## Sushi domain-containing protein (A0A337S3R0) in Felis catus

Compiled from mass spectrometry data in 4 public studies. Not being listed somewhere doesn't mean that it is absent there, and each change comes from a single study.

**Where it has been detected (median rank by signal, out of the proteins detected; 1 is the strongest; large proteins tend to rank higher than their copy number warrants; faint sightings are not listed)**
• blood serum — rank 40 of 1600 (1 study)
• urine — rank 120 of 200 (1 study)
• connective tissue — rank 430 of 1800 (1 study)
• oocytes — rank 1100 of 3200 (1 study)